**B3GAT3 (Galactosylgalactosylxylosylprotein 3-beta-glucuronosyltransferase) in Canis lupus**

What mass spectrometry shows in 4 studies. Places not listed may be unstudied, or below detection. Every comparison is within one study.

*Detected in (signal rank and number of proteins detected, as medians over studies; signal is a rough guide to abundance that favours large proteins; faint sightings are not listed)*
  cerebrospinal fluid  rank 640 of 1000 (1 study)
  mammary tumor  rank 1400 of 2000 (1 study)
  endothelial colony-forming cells  rank 3800 of 7200 (1 study)

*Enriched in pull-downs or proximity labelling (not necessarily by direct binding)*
  anti-GFP pull-downs from MDCK-C7 cells expressing tagged human claudins or GFP | claudin 11 pull-down vs GFP alone | 2.7-fold (n=4)
  anti-GFP pull-downs from MDCK-C7 cells expressing tagged human claudins or GFP | claudin 12 pull-down vs GFP alone | 5.1-fold (n=4)
  anti-GFP pull-downs from MDCK-C7 cells expressing tagged human claudins or GFP | claudin 15 pull-down vs GFP alone | 3.4-fold (n=4)
  anti-GFP pull-downs from MDCK-C7 cells expressing tagged human claudins or GFP | claudin 18.1 pull-down vs GFP alone | 2.7-fold (n=4); this study has 2 more such comparisons